Homo sapiens Keratin, type II cytoskeletal 78 (KRT78) [Q8N1N4]

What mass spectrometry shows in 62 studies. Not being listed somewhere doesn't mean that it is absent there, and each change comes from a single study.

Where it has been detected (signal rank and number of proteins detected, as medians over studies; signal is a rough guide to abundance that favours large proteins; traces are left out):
  esophagus [no. 64 of 2800 (6 studies, 15 to 690)]
  esophageal epithelium [no. 73 of 2500 (1 study)]
  stratum corneum [no. 87 of 3500 (1 study)]
  fingerprint skin [no. 13 of 57 (1 study)]
  saliva (microbial community with Homo sapiens) [no. 64 of 1200 (2 studies, 44 to 85)]
  cervix [no. 53 of 460 (1 study)]
  saliva [no. 76 of 600 (8 studies, middle half 50 to 240)]
  skin organoid epidermis [no. 280 of 7100 (1 study)]
  skin epidermis [no. 51 of 240 (1 study)]
  oral squamous cell carcinoma [no. 250 of 4600 (1 study)]
  epidermis [no. 150 of 1400 (6 studies, 23 to 1700)]
  gingival crevicular fluid (Homo sapiens with microbial community) [no. 240 of 2500 (1 study)]
  skin dermal-epidermal junction [no. 160 of 920 (1 study)]
  sputum [no. 290 of 2200 (2 studies, 41 to 540)]
  organotypic epidermis [no. 620 of 6700 (1 study)]
  skin [no. 490 of 3300 (8 studies, middle half 150 to 900)]
  epidermis of skin equivalent [no. 530 of 3700 (1 study)]
  gingiva [no. 340 of 1400 (1 study)]
  sweat [no. 300 of 920 (2 studies, 290 to 310)]
  dental plaque (microbial community with Homo sapiens) [no. 560 of 2500 (1 study)]
  buccal epithelial cells [no. 240 of 440 (1 study)]
  ocular surface [no. 470 of 1600 (1 study)]
  melanoma [no. 1100 of 6100 (2 studies, 870 to 1300)]
  municipal wastewater influent (microbial community with Homo sapiens) [no. 1400 of 9000 (1 study)]
  vagina (microbial community with Homo sapiens) [no. 340 of 520 (1 study)]
  tonsil [no. 1100 of 5000 (1 study)]
  upper respiratory tract swabs (Homo sapiens with Severe acute respiratory syndrome coronavirus 2) [no. 650 of 1200 (1 study)]
  head and neck squamous cell carcinoma tumor [no. 2600 of 9200 (1 study)]
  keratinocytes [no. 2200 of 4900 (1 study)]
  N/TERT-1 keratinocytes [no. 2900 of 6900 (1 study)]
  A431 cells [no. 2700 of 4400 (1 study)]
  skin tumor [no. 3600 of 6500 (1 study)]

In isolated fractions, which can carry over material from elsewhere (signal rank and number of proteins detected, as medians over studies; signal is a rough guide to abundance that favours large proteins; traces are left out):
  skin, amyloid fibril extract [no. 60 of 1900 (1 study)]
  salivary pellicle, 3-min pellicle [no. 49 of 350 (1 study)]
  skin, soluble ECM extract [no. 82 of 700 (1 study)]
  salivary pellicle, pellicle [no. 120 of 450 (1 study)]
  keratinocytes, culture medium [no. 240 of 1200 (1 study)]

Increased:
  pan-cytokeratin-positive keratinocytes laser-microdissected from FFPE skin biopsies of people | toxic epidermal necrolysis vs healthy skin | 5.3× (n=5)
  skin tape strips from adults with moderate-to-severe atopic dermatitis, abrocitinib arm | abrocitinib 4 weeks vs before treatment, lesional skin | 2.8× (n=11)

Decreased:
  esophageal biopsies from people | active eosinophilic esophagitis vs controls without active disease | 4.5× (n=15)
  esophageal biopsies from humans | Barrett's esophagus vs normal esophagus | 7.2× (n=5)
  esophageal epithelial biopsies from adults | eosinophilic esophagitis vs healthy control | 4.6× (n=10)

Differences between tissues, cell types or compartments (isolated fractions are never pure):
  Homo sapiens | cultured fibroblasts vs cultured keratinocytes | 720× lower (n=5)